Mycobacteroides abscessus rpsP, Small ribosomal subunit protein bS16

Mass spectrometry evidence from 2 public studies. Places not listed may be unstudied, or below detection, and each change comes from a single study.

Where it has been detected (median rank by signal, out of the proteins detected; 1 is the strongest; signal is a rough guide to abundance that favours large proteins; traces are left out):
* cultured cells [no. 61 of 2700 (1 study)]

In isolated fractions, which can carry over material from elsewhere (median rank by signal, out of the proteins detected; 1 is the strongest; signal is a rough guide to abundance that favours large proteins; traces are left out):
* cultured cells, extracellular vesicles [no. 24 of 89 (1 study)]
* 16HBE14o- cells, microvesicles (Homo sapiens with Mycobacteroides abscessus) [no. 220 of 4500 (1 study)]